TOM1, Target of myb1 membrane trafficking protein in Felis catus

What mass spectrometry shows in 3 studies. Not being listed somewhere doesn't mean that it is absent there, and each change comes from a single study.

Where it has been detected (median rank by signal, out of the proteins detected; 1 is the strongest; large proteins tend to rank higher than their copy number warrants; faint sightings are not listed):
- brain  rank 220 of 1300 (1 study)
- renal cortex  rank 990 of 2600 (1 study)
- skeletal muscle  rank 1100 of 2100 (1 study)
- connective tissue  rank 1200 of 1800 (1 study)